Title: Glycylisoleucine

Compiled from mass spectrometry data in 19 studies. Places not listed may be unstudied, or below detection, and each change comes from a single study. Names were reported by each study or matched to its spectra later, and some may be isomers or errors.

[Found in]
• feces (Homo sapiens) | 3 studies
• cecal contents (Mus musculus) | 3 studies
• skeletal muscle (Bos taurus) | 2 studies
• colon contents (Mus musculus) | 2 studies
• scalp (Homo sapiens) | 1 study
• blood serum (Homo sapiens) | 1 study
• liver (Homo sapiens) | 1 study
• fallopian tube epithelial cells (Homo sapiens) | 1 study
• ovarian cancer cells (Homo sapiens) | 1 study
• cecal contents (Mus musculus with Clostridioides difficile) | 1 study
• blood serum (Mus musculus) | 1 study
• feces (Mus musculus) | 1 study
• cecum (Mus musculus with Escherichia coli) | 1 study
• cecum (Mus musculus) | 1 study
• cultured kidney cells (Mus musculus) | 1 study
• colon mucosa (Mus musculus) | 1 study
• proximal small intestine contents (Mus musculus) | 1 study
• mid small intestine contents (Mus musculus) | 1 study
• distal small intestine contents (Mus musculus) | 1 study
• rumen fluid (Ovis aries) | 1 study
• feces (microbial community with Homo sapiens) | 1 study

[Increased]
• stool of people with primary Clostridioides difficile infection; week 4 vs week 1 after diagnosis: 2.1-fold (n=36)

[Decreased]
• luminal contents of the cecum of C57BL/6 mice; amoxicillin vs vehicle: 4.5-fold (n=6)
• luminal contents of the colon of C57BL/6 mice; amoxicillin vs vehicle: 1.8-fold (n=5)
• luminal contents of the distal small intestine of C57BL/6 mice; amoxicillin vs vehicle: 2.9-fold (n=6)
• cooked pectoralis profundus muscle of Black Angus cattle; pasture-finished vs grain-finished: 1.5-fold (n=18)